Title: Drosophila melanogaster Mal-B2 (alpha-glucosidase) [A0A4P1SA55]

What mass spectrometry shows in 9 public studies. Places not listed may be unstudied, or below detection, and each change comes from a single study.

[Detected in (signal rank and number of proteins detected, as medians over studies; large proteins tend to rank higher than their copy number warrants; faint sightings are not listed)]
head — no. 1100 of 5300 (3 studies, 480 to 1400)
whole body — no. 900 of 3100 (3 studies, 540 to 1000)
S2R+ cells — no. 2100 of 4200 (1 study)
prepupa — no. 4600 of 6900 (1 study)

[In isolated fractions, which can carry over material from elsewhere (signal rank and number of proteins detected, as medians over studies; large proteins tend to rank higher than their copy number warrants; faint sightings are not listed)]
L2-4 cells, soluble nuclear extract — no. 590 of 3800 (1 study)
L2-4 cells, membranes — no. 840 of 3900 (1 study)

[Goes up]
POLγ exonuclease-deficient mtDNA mutator vs tamas wild-type control, in whole third instar Drosophila melanogaster larvae: 2.7x (n=4)

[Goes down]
germ-free vs conventionally reared, in whole Drosophila melanogaster flies: 35x (n=3)